TGGT1_251880 (tRNA synthetases class I family protein), Toxoplasma gondii

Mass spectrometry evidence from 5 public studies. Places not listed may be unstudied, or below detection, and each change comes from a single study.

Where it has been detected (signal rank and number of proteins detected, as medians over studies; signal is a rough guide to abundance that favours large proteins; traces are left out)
tachyzoites	no. 520 of 4400 (3 studies, 520 to 700)
cultured cells	no. 470 of 2600 (1 study)

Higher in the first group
Toxoplasma gondii infection vs uninfected — cultured human cells — quantified only in infected (n=6)